Equus caballus ISOC1, Isochorismatase domain-containing protein 1 [F6QJ27]

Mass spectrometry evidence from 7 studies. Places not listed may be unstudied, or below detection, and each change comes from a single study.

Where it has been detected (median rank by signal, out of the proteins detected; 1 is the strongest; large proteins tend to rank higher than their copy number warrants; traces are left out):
left atrium | no. 350 of 3100 (3 studies, 300 to 600)
right atrium | no. 450 of 3900 (2 studies, 330 to 580)
articular cartilage | no. 450 of 3000 (1 study)
endometrium | no. 400 of 2000 (1 study)
left ventricle | no. 630 of 3600 (2 studies, 360 to 900)
right ventricle | no. 780 of 4600 (1 study)
superficial digital flexor tendon | no. 940 of 4600 (1 study)
deep digital flexor tendon | no. 960 of 3900 (1 study)
common digital extensor tendon | no. 960 of 3800 (1 study)
myofibroblasts | no. 1200 of 3200 (1 study)